## Protein content of extracellular vesicles ultracentrifuged from pooled human cerebrospinal fluid (rows 1–213 of 1283)

Pooled human cerebrospinal fluid was cleared of cells and debris by low-speed spins and concentrated on a 50 kDa filter. Extracellular vesicles were then pelleted at 100,000 × g and washed once by a second ultracentrifugation. The pellet was lysed by sonication and digested for label-free proteomics.

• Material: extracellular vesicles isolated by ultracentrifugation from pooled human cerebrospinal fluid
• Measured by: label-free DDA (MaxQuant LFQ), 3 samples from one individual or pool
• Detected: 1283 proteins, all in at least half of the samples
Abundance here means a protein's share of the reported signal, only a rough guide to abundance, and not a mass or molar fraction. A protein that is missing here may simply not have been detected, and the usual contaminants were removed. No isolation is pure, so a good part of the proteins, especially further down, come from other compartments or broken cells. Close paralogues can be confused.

Alpha-2-macroglobulin (A2M) [P01023]: 16%, usual location: secreted; Albumin (ALB) [P02768]: 11%, usual location: secreted; Apolipoprotein E (APOE) [P02649]: 4.5%, usual location: secreted and extracellular space; Complement C3 (C3) [P01024]: 4.1%, usual location: secreted and cell surface; Clusterin (CLU) [P10909]: 4%, usual location: secreted and cytoplasm; Serotransferrin (TF) [P02787]: 3.8%, usual location: secreted; Fibronectin (FN1) [P02751]: 3.4%, usual location: secreted and extracellular space; Galectin-3-binding protein (LGALS3BP) [Q08380]: 3.4%, usual location: secreted and extracellular space; IgGFc-binding protein (FCGBP) [Q9Y6R7]: 3.2%, usual location: secreted; Complement C4-B (C4B) [P0C0L5]: 2.8%, usual location: secreted and synapse; Immunoglobulin heavy constant gamma 1 (IGHG1) [P01857]: 2.1%, usual location: secreted and cell membrane; Fibrinogen beta chain (FGB) [P02675]: 1.4%, usual location: secreted; Haptoglobin (HP) [P00738]: 1.4%, usual location: secreted; Apolipoprotein A-I (APOA1) [P02647]: 1.3%, usual location: secreted; Gelsolin (GSN) [P06396]: 1.2%, usual location: cytoplasm and cytoskeleton; Immunoglobulin heavy constant mu (IGHM) [P01871]: 1.1%, usual location: secreted and cell membrane; Immunoglobulin kappa constant (IGKC) [P01834]: 1.1%, usual location: secreted and cell membrane; Fibrinogen gamma chain (FGG) [P02679]: 1%, usual location: secreted; Fibulin-1 (FBLN1) [P23142]: 0.97%, usual location: secreted and extracellular space; Complement factor H (CFH) [P08603]: 0.88%, usual location: secreted; Ceruloplasmin (CP) [P00450]: 0.79%, usual location: secreted; Immunoglobulin heavy constant alpha 1 (IGHA1) [P01876]: 0.74%, usual location: secreted and cell membrane; Apolipoprotein D (APOD) [P05090]: 0.7%, usual location: secreted; Transthyretin (TTR) [P02766]: 0.68%, usual location: secreted and cytoplasm; Ig lambda-2 chain C regions (IGLC2) [P0CG05]: 0.67%; Alpha-1-antitrypsin (SERPINA1) [P01009]: 0.65%, usual location: secreted and endoplasmic reticulum; Complement C1r subcomponent (C1R) [P00736]: 0.64%, usual location: secreted and cell surface; Prothrombin (F2) [P00734]: 0.61%, usual location: secreted and extracellular space; Prostaglandin-H2 D-isomerase (PTGDS) [P41222]: 0.57%, usual location: rough endoplasmic reticulum and nucleus; EGF-containing fibulin-like extracellular matrix protein 1 (EFEMP1) [Q12805]: 0.57%, usual location: secreted and extracellular space.
Immunoglobulin heavy constant gamma 2 (IGHG2) [P01859]: 0.56%, usual location: secreted and cell membrane; Phospholipid transfer protein (PLTP) [P55058]: 0.56%, usual location: secreted and nucleus; Complement C1s subcomponent (C1S) [P09871]: 0.53%, usual location: secreted and cell surface; Cystatin-C (CST3) [P01034]: 0.52%, usual location: secreted; Fibrinogen alpha chain (FGA) [P02671]: 0.49%, usual location: secreted; Hemopexin (HPX) [P02790]: 0.44%, usual location: secreted; Vitronectin (VTN) [P04004]: 0.44%, usual location: secreted and extracellular space; Angiotensinogen (AGT) [P01019]: 0.41%, usual location: secreted; Plasminogen (PLG) [P00747]: 0.4%, usual location: secreted; Reelin (RELN) [P78509]: 0.37%, usual location: secreted and extracellular space; Prolow-density lipoprotein receptor-related protein 1 (LRP1) [Q07954]: 0.35%, usual location: cell membrane and membrane; Microfibril-associated glycoprotein 4 (MFAP4) [P55083]: 0.35%, usual location: secreted and extracellular space; Protein kinase C-binding protein NELL2 (NELL2) [Q99435]: 0.3%, usual location: secreted; Heparin cofactor 2 (SERPIND1) [P05546]: 0.3%; Alpha-1-acid glycoprotein 1 (ORM1) [P02763]: 0.29%, usual location: secreted; Autotaxin (ENPP2) [Q13822]: 0.28%, usual location: secreted; Complement C1q subcomponent subunit C (C1QC) [P02747]: 0.28%, usual location: secreted and cell surface; Complement C1q subcomponent subunit B (C1QB) [P02746]: 0.27%, usual location: secreted and cell surface; Coagulation factor V (F5) [P12259]: 0.26%, usual location: secreted; Beta-Ala-His dipeptidase (CNDP1) [Q96KN2]: 0.25%, usual location: secreted; Vitamin D-binding protein (GC) [P02774]: 0.25%, usual location: secreted; Collagen alpha-3(VI) chain (COL6A3) [P12111]: 0.23%, usual location: secreted and extracellular space; Immunoglobulin heavy constant gamma 4 (IGHG4) [P01861]: 0.21%, usual location: secreted and cell membrane; Protocadherin Fat 2 (FAT2) [Q9NYQ8]: 0.2%, usual location: cell membrane and cell junction; Alpha-2-HS-glycoprotein (AHSG) [P02765]: 0.2%, usual location: secreted; Fibulin-2 (FBLN2) [P98095]: 0.2%, usual location: secreted and extracellular space; Complement component C7 (C7) [P10643]: 0.19%, usual location: secreted and target cell membrane; Neural cell adhesion molecule L1-like protein (CHL1) [O00533]: 0.19%, usual location: cell membrane and secreted; Beta-1,4-glucuronyltransferase 1 (B4GAT1) [O43505]: 0.19%, usual location: Golgi; Mimecan (OGN) [P20774]: 0.18%, usual location: secreted and extracellular space.
Monocyte differentiation antigen CD14 (CD14) [P08571]: 0.18%, usual location: cell membrane and secreted; Alpha-1-acid glycoprotein 2 (ORM2) [P19652]: 0.17%, usual location: secreted; C4b-binding protein alpha chain (C4BPA) [P04003]: 0.17%, usual location: secreted; Carboxypeptidase E (CPE) [P16870]: 0.17%, usual location: cytoplasmic vesicle and secretory vesicle; Collagen alpha-1(VI) chain (COL6A1) [P12109]: 0.16%, usual location: secreted and extracellular space; Complement factor B (CFB) [P00751]: 0.16%, usual location: secreted and cell surface; Olfactomedin-like protein 3 (OLFML3) [Q9NRN5]: 0.16%, usual location: secreted; Inter-alpha-trypsin inhibitor heavy chain H5 (ITIH5) [Q86UX2]: 0.16%, usual location: secreted; Complement C5 (C5) [P01031]: 0.16%, usual location: secreted and target cell membrane; Antithrombin-III (SERPINC1) [P01008]: 0.16%, usual location: secreted and extracellular space; Multiple epidermal growth factor-like domains protein 8 (MEGF8) [Q7Z7M0]: 0.16%, usual location: membrane; Immunoglobulin heavy constant gamma 3 (IGHG3) [P01860]: 0.16%, usual location: secreted and cell membrane; Lactadherin (MFGE8) [Q08431]: 0.16%, usual location: membrane and secreted; Inter-alpha-trypsin inhibitor heavy chain H2 (ITIH2) [P19823]: 0.16%, usual location: secreted; Pigment epithelium-derived factor (SERPINF1) [P36955]: 0.15%, usual location: secreted and melanosome; Plasma protease C1 inhibitor (SERPING1) [P05155]: 0.15%, usual location: secreted; Kininogen-1 (KNG1) [P01042]: 0.15%, usual location: secreted and extracellular space; Complement C1q subcomponent subunit A (C1QA) [P02745]: 0.15%, usual location: secreted and cell surface; Neuronal cell adhesion molecule (NRCAM) [Q92823]: 0.14%, usual location: cell membrane and cell projection; Dickkopf-related protein 3 (DKK3) [Q9UBP4]: 0.14%, usual location: secreted; Contactin-1 (CNTN1) [Q12860]: 0.13%, usual location: cell membrane; Alpha-1-antichymotrypsin (SERPINA3) [P01011]: 0.13%, usual location: secreted; Apolipoprotein A-IV (APOA4) [P06727]: 0.13%, usual location: secreted; Syntenin-1 (SDCBP) [O00560]: 0.13%, usual location: cell junction and focal adhesion; Laminin subunit alpha-2 (LAMA2) [P24043]: 0.12%, usual location: secreted and extracellular space; Alpha-2-antiplasmin (SERPINF2) [P08697]: 0.12%, usual location: secreted; Calsyntenin-1 (CLSTN1) [O94985]: 0.12%, usual location: postsynaptic cell membrane and endoplasmic reticulum; Cell migration-inducing and hyaluronan-binding protein (CEMIP) [Q8WUJ3]: 0.12%, usual location: nucleus and cytoplasm; Apolipoprotein A-II (APOA2) [P02652]: 0.11%, usual location: secreted; Complement component C9 (C9) [P02748]: 0.11%, usual location: secreted and target cell membrane.
Basement membrane-specific heparan sulfate proteoglycan core protein (HSPG2) [P98160]: 0.11%, usual location: secreted and extracellular space; Major prion protein (PRNP) [P04156]: 0.11%, usual location: cell membrane and Golgi; Amyloid beta precursor like protein 1 (APLP1) [P51693]: 0.1%, usual location: cell membrane and cytoplasm; Pleiotrophin (PTN) [P21246]: 0.1%, usual location: secreted; Pyruvate kinase PKM (PKM) [P14618]: 0.098%, usual location: cytoplasm and nucleus; Inter-alpha-trypsin inhibitor heavy chain H4 (ITIH4) [Q14624]: 0.095%, usual location: secreted; Complement component C8 beta chain (C8B) [P07358]: 0.095%, usual location: secreted and target cell membrane; Apolipoprotein B-100 (APOB) [P04114]: 0.094%, usual location: cytoplasm and secreted; CD9 antigen (CD9) [P21926]: 0.092%, usual location: cell membrane and membrane; Extracellular superoxide dismutase [Cu-Zn] (SOD3) [P08294]: 0.091%, usual location: secreted and extracellular space; Inter-alpha-trypsin inhibitor heavy chain H1 (ITIH1) [P19827]: 0.09%, usual location: secreted; Sodium/iodide cotransporter (SLC5A5) [Q92911]: 0.089%, usual location: cell membrane and cytoplasm; Immunoglobulin kappa variable 3-20 (IGKV3-20) [P01619]: 0.085%, usual location: secreted and cell membrane; Nidogen-1 (NID1) [P14543]: 0.085%, usual location: secreted and extracellular space; Sortilin-related receptor (SORL1) [Q92673]: 0.083%, usual location: Golgi and endosome membrane; Laminin subunit gamma-1 (LAMC1) [P11047]: 0.08%, usual location: secreted and extracellular space; Proteoglycan 4 (PRG4) [Q92954]: 0.08%, usual location: secreted; Procollagen C-endopeptidase enhancer 1 (PCOLCE) [Q15113]: 0.079%, usual location: secreted; Secretogranin-1 (CHGB) [P05060]: 0.077%, usual location: secreted; Glyceraldehyde-3-phosphate dehydrogenase (GAPDH) [P04406]: 0.076%, usual location: cytoplasm and cytosol; Neurexin-2 (NRXN2) [Q9P2S2]: 0.075%, usual location: presynaptic cell membrane; Extracellular matrix protein 2 (ECM2) [O94769]: 0.075%, usual location: secreted and extracellular space; Amyloid-beta precursor protein (APP) [P05067]: 0.073%, usual location: cell membrane and membrane; Complement C4-A (C4A) [P0C0L4]: 0.073%, usual location: secreted and synapse; Vitamin K-dependent protein S (PROS1) [P07225]: 0.071%, usual location: secreted; Zinc transporter ZIP12 (SLC39A12) [Q504Y0]: 0.067%, usual location: membrane; Alpha-1B-glycoprotein (A1BG) [P04217]: 0.066%, usual location: secreted; SPARC-like protein 1 (SPARCL1) [Q14515]: 0.066%, usual location: secreted and extracellular space; Adipocyte enhancer-binding protein 1 (AEBP1) [Q8IUX7]: 0.066%, usual location: secreted and cytoplasm; Latent-transforming growth factor beta-binding protein 1 (LTBP1) [Q14766]: 0.065%, usual location: secreted and extracellular space.
Versican core protein (VCAN) [P13611]: 0.064%, usual location: secreted and extracellular space; Immunoglobulin heavy variable 3-13 (IGHV3-13) [P01766]: 0.064%, usual location: secreted and cell membrane; Actin, cytoplasmic 1 (ACTB/ACTG1) [P60709]: 0.062%, usual location: cytoplasm and cytoskeleton; EGF-containing fibulin-like extracellular matrix protein 2 (EFEMP2) [O95967]: 0.061%, usual location: secreted and extracellular space; Secretogranin-3 (SCG3) [Q8WXD2]: 0.06%, usual location: cytoplasmic vesicle and secretory vesicle; Transforming growth factor-beta-induced protein ig-h3 (TGFBI) [Q15582]: 0.06%, usual location: secreted and extracellular space; Cartilage acidic protein 1 (CRTAC1) [Q9NQ79]: 0.059%, usual location: secreted and extracellular space; Neural cell adhesion molecule 1 (NCAM1) [P13591]: 0.059%, usual location: cell membrane and secreted; Chromogranin-A (CHGA) [P10645]: 0.058%, usual location: secreted and cytoplasmic vesicle; Peptidyl-glycine alpha-amidating monooxygenase (PAM) [P19021]: 0.058%, usual location: cytoplasmic vesicle and secretory vesicle membrane; Voltage-dependent calcium channel subunit alpha-2/delta-1 (CACNA2D1) [P54289]: 0.058%, usual location: membrane and cell membrane; Collagen alpha-2(VI) chain (COL6A2) [P12110]: 0.058%, usual location: secreted and extracellular space; Latent-transforming growth factor beta-binding protein 4 (LTBP4) [Q8N2S1]: 0.057%, usual location: secreted and extracellular space; Tenascin-X (TNXB) [P22105]: 0.055%, usual location: secreted and extracellular space; Laminin subunit beta-1 (LAMB1) [P07942]: 0.053%, usual location: secreted and extracellular space; Prolargin (PRELP) [P51888]: 0.053%, usual location: secreted and extracellular space; Ganglioside GM2 activator (GM2A) [P17900]: 0.052%, usual location: lysosome; Immunoglobulin J chain (JCHAIN) [P01591]: 0.052%, usual location: secreted; CD81 antigen (CD81) [P60033]: 0.051%, usual location: cell membrane and basolateral cell membrane; Ubiquitin-ribosomal protein eL40 fusion protein (UBA52/RPS27A/UBB/…) [P62987]: 0.051%, usual location: cytoplasm and nucleus; Cathepsin D (CTSD) [P07339]: 0.051%, usual location: lysosome and melanosome; Histidine-rich glycoprotein (HRG) [P04196]: 0.05%, usual location: secreted; Neurexin-1 (NRXN1) [Q9ULB1]: 0.049%, usual location: presynaptic cell membrane; Immunoglobulin lambda-like polypeptide 5 (IGLL5/IGLC1) [B9A064]: 0.049%, usual location: secreted; Stabilin-1 (STAB1) [Q9NY15]: 0.049%, usual location: membrane; EGF-like repeat and discoidin I-like domain-containing protein 3 (EDIL3) [O43854]: 0.048%, usual location: secreted; CD5 antigen-like (CD5L) [O43866]: 0.047%, usual location: secreted and cytoplasm; N-acetylmuramoyl-L-alanine amidase (PGLYRP2) [Q96PD5]: 0.047%, usual location: secreted and membrane; Carboxypeptidase Z (CPZ) [Q66K79]: 0.047%, usual location: secreted and extracellular space; Nidogen-2 (NID2) [Q14112]: 0.046%, usual location: secreted and extracellular space.
Brevican core protein (BCAN) [Q96GW7]: 0.044%, usual location: secreted and extracellular space; Beta-2-microglobulin (B2M) [P61769]: 0.043%, usual location: secreted and cell surface; Sodium/potassium-transporting ATPase subunit alpha-2 (ATP1A2) [P50993]: 0.043%, usual location: membrane and cell membrane; Neuronal membrane glycoprotein M6-a (GPM6A) [P51674]: 0.042%, usual location: cell membrane and cell projection; Renin receptor (ATP6AP2) [O75787]: 0.042%, usual location: endoplasmic reticulum and lysosome; Osteopontin (SPP1) [P10451]: 0.04%, usual location: secreted; Collagen alpha-1(XVIII) chain (COL18A1) [P39060]: 0.04%, usual location: secreted and extracellular space; Neurexin-3 (NRXN3) [Q9Y4C0]: 0.039%, usual location: presynaptic cell membrane; Neurocan core protein (NCAN) [O14594]: 0.039%, usual location: secreted; Glutamate receptor 4 (GRIA4) [P48058]: 0.039%, usual location: cell membrane and postsynaptic cell membrane; Agrin (AGRN) [O00468]: 0.039%, usual location: secreted and extracellular space; Serum paraoxonase/arylesterase 1 (PON1) [P27169]: 0.038%, usual location: secreted and extracellular space; Sulfhydryl oxidase 1 (QSOX1) [O00391]: 0.038%, usual location: Golgi and secreted; Phosphatidylcholine-sterol acyltransferase (LCAT) [P04180]: 0.038%, usual location: secreted; Protein O-linked-mannose beta-1,2-N-acetylglucosaminyltransferase 1 (POMGNT1) [Q8WZA1]: 0.038%, usual location: Golgi; Sushi repeat-containing protein SRPX (SRPX) [P78539]: 0.038%, usual location: cell surface; Retinol-binding protein 4 (RBP4) [P02753]: 0.037%, usual location: secreted; Programmed cell death 6-interacting protein (PDCD6IP) [Q8WUM4]: 0.037%, usual location: cytoplasm and cytosol; Laminin subunit beta-2 (LAMB2) [P55268]: 0.036%, usual location: secreted and extracellular space; Mannosyl-oligosaccharide 1,2-alpha-mannosidase IA (MAN1A1) [P33908]: 0.036%, usual location: Golgi; Fibulin-5 (FBLN5) [Q9UBX5]: 0.035%, usual location: secreted and extracellular space; Afamin (AFM) [P43652]: 0.035%, usual location: secreted; Complement component C8 alpha chain (C8A) [P07357]: 0.035%, usual location: secreted and target cell membrane; Immunoglobulin kappa variable 1-17 (IGKV1-17) [P01599]: 0.035%, usual location: secreted and cell membrane; Latent-transforming growth factor beta-binding protein 2 (LTBP2) [Q14767]: 0.035%, usual location: secreted and extracellular space; Immunoglobulin kappa variable 4-1 (IGKV4-1) [P06312]: 0.035%, usual location: secreted and cell membrane; Protein AMBP (AMBP) [P02760]: 0.034%, usual location: secreted and endoplasmic reticulum; Insulin-like growth factor-binding protein 7 (IGFBP7) [Q16270]: 0.034%, usual location: secreted; Plexin domain-containing protein 2 (PLXDC2) [Q6UX71]: 0.034%, usual location: membrane; Immunoglobulin kappa variable 2-30 (IGKV2-30) [P06310]: 0.033%, usual location: secreted and cell membrane.
Superoxide dismutase [Cu-Zn] (SOD1) [P00441]: 0.033%, usual location: cytoplasm and nucleus; Attractin (ATRN) [O75882]: 0.033%, usual location: cell membrane and secreted; Immunoglobulin heavy constant alpha 2 (IGHA2) [P01877]: 0.032%, usual location: secreted and cell membrane; Alpha-mannosidase 2x (MAN2A2) [P49641]: 0.032%, usual location: Golgi; Serine protease HTRA1 (HTRA1) [Q92743]: 0.031%, usual location: cell membrane and secreted; Ferritin heavy chain (FTH1) [P02794]: 0.031%, usual location: cytoplasm and lysosome; Lipopolysaccharide-binding protein (LBP) [P18428]: 0.031%, usual location: secreted and cytoplasmic granule membrane; Glutaminyl-peptide cyclotransferase (QPCT) [Q16769]: 0.031%, usual location: secreted; Sodium/potassium-transporting ATPase subunit alpha-1 (ATP1A1) [P05023]: 0.031%, usual location: cell membrane and basolateral cell membrane; L-lactate dehydrogenase B chain (LDHB) [P07195]: 0.03%, usual location: cytoplasm and mitochondrion; Kallistatin (SERPINA4) [P29622]: 0.03%, usual location: secreted; Neutral alpha-glucosidase AB (GANAB) [Q14697]: 0.03%, usual location: endoplasmic reticulum and Golgi; Prosaposin (PSAP) [P07602]: 0.029%, usual location: lysosome and secreted; Folate receptor alpha (FOLR1) [P15328]: 0.029%, usual location: cell membrane and apical cell membrane; Complement C1q tumor necrosis factor-related protein 3 (C1QTNF3) [Q9BXJ4]: 0.029%, usual location: secreted; Transcobalamin-2 (TCN2) [P20062]: 0.029%, usual location: secreted; Complement component C8 gamma chain (C8G) [P07360]: 0.029%, usual location: secreted and target cell membrane; Immunoglobulin heavy variable 3-23 (IGHV3-23) [P01764]: 0.028%, usual location: secreted and cell membrane; Alpha-1,3-mannosyl-glycoprotein 2-beta-N-acetylglucosaminyltransferase (MGAT1) [P26572]: 0.028%, usual location: Golgi and cytoplasm; C-reactive protein (CRP) [P02741]: 0.028%, usual location: secreted; UPF0764 protein C16orf89 (C16orf89) [Q6UX73]: 0.028%, usual location: secreted; Collagen alpha-2(I) chain (COL1A2) [P08123]: 0.027%, usual location: secreted and extracellular space; Kallikrein-6 (KLK6) [Q92876]: 0.026%, usual location: secreted and nucleus; Extracellular matrix protein 1 (ECM1) [Q16610]: 0.026%, usual location: secreted and extracellular space; Mannan-binding lectin serine protease 1 (MASP1) [P48740]: 0.025%, usual location: secreted; Neural cell adhesion molecule 2 (NCAM2) [O15394]: 0.025%, usual location: cell membrane; von Willebrand factor (VWF) [P04275]: 0.025%, usual location: secreted and extracellular space; Glia-derived nexin (SERPINE2) [P07093]: 0.024%, usual location: secreted and extracellular space; Lysosomal Pro-X carboxypeptidase (PRCP) [P42785]: 0.024%, usual location: lysosome; Beta-2-glycoprotein 1 (APOH) [P02749]: 0.024%, usual location: secreted.
Contactin-2 (CNTN2) [Q02246]: 0.023%, usual location: cell membrane; Complement C2 (C2) [P06681]: 0.023%, usual location: secreted and cell surface; Zinc-alpha-2-glycoprotein (AZGP1) [P25311]: 0.023%, usual location: secreted.

The most abundant proteins are soluble blood-derived proteins, including alpha-2-macroglobulin, albumin, complement components, fibrinogen chains and immunoglobulins. These co-sediment with vesicles during ultracentrifugation, so the pellet is an enriched but not pure vesicle fraction. Values are shares of total protein signal, not absolute amounts, and the replicates are technical repeats of a single pooled sample.